# murE – UDP-N-acetylmuramoyl-L-alanyl-D-glutamate--2,6-diaminopimelate ligase in Yersinia pestis [Q8ZIF4]

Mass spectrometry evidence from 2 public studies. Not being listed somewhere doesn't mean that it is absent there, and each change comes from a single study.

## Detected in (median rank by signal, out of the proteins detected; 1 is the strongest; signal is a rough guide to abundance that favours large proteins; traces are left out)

* cultured cells; no. 610 of 1600 (1 study)
* flea proventriculus (Yersinia pestis with Xenopsylla cheopis); no. 890 of 1300 (1 study)

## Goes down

* hdfR deletion vs wild type, grown at 37 °C — Yersinia pestis KIM10+ grown in LB broth at 37 °C to mid-exponential phase — 1.5× (n=5)